== Peptidyl-prolyl cis-trans isomerase CYP7 (CPR7) in Saccharomyces cerevisiae ==

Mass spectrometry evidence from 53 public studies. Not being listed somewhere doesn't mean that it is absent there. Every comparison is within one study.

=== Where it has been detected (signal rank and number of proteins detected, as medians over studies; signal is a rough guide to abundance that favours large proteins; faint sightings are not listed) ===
cultured cells  rank 1600 of 3500 (52 studies, middle half 1200 to 1900)
meiotic cells  rank 1500 of 2600 (1 study)

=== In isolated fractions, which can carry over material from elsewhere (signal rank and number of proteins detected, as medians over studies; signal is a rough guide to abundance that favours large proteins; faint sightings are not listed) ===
cultured cells, cytosol  rank 170 of 2600 (1 study)
cultured cells, 24,000 g pellet  rank 360 of 3400 (1 study)
cultured cells, 3,000 g pellet  rank 550 of 3900 (1 study)
cultured cells, 12,000 g pellet  rank 580 of 3600 (1 study)
cultured cells, 78,000 g pellet  rank 600 of 2800 (1 study)
cultured cells, 6,000 g pellet  rank 740 of 4000 (1 study)
cultured cells, 1,000 g pellet  rank 830 of 3900 (1 study)

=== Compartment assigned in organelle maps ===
cytosol  yeast cells

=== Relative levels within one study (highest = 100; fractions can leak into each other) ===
fractions of cultured cells: cytosol 100, 3,000 g pellet 19, 6,000 g pellet 16, 12,000 g pellet 13, down to 78,000 g pellet 9

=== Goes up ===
nitrogen limitation (C/N 30) vs carbon limitation, in Saccharomyces cerevisiae chemostat cultures at dilution rate 0.2 per hour: 1.5x (n=2)
nitrogen limitation (C/N 50) vs carbon limitation, in Saccharomyces cerevisiae chemostat cultures at dilution rate 0.2 per hour: 2x (n=2)
nitrogen limitation (C/N 115) vs carbon limitation, in Saccharomyces cerevisiae chemostat cultures at dilution rate 0.2 per hour: 2.2x (n=2)
desiccated and rehydrated soluble fraction vs total lysate, in clarified lysate of Saccharomyces cerevisiae BY4742 cells from log-phase culture: 2.1x (n=3)